# Pseudomonas putida ATP synthase subunit alpha (atpA)

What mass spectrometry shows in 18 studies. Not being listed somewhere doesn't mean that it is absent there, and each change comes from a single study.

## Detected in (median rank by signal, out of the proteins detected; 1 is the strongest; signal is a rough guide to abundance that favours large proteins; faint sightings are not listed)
• cultured cells  #12 of 2000 (17 studies, middle half 7 to 28)

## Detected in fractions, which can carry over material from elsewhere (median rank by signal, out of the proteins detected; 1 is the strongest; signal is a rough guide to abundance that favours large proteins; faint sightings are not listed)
• cultured cells, membranes  #31 of 2400 (1 study)
• cultured cells, culture medium  #75 of 470 (1 study)

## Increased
• CRISPRi PP_0368+PP_0528+PP_0812 vs control strain — Pseudomonas putida KT2440 CRISPRi strains engineered for isoprenol production — 1.7x (n=3)
• CRISPRi PP_0812+PP_0813+PP_1317 vs control strain — Pseudomonas putida KT2440 CRISPRi strains engineered for isoprenol production — 1.5x (n=3)
• CRISPRi PP_0812+PP_0813 vs control strain — Pseudomonas putida KT2440 CRISPRi strains engineered for isoprenol production — 1.6x (n=3)
• CRISPRi PP_0812+PP_2136 vs control strain — Pseudomonas putida KT2440 CRISPRi strains engineered for isoprenol production — 1.5x (n=3)

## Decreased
• 30 mM NaF vs no NaF in PP_3125 deletion — Pseudomonas putida KT2440 cells in early exponential growth — 1.7x (n=3)